Clostridioides difficile CD630_08930 (Iron-dependent hydrogenase)

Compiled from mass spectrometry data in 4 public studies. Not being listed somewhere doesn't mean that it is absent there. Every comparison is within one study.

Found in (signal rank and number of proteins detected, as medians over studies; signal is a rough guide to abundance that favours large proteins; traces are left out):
- cultured cells (Clostridioides difficile with Agathobacter rectalis): rank 220 of 1700 (1 study)
- cultured cells: rank 430 of 1600 (3 studies, 310 to 430)

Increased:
- Clostridioides difficile 630 grown anaerobically in mGAM medium; co-culture with Agathobacter rectalis vs mono-culture: 2.2x (n=4)

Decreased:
- spores of Clostridioides difficile 630 vs vegetative cells of Clostridioides difficile 630 grown in culture; spores vs vegetative cells: 7.4x (n=3)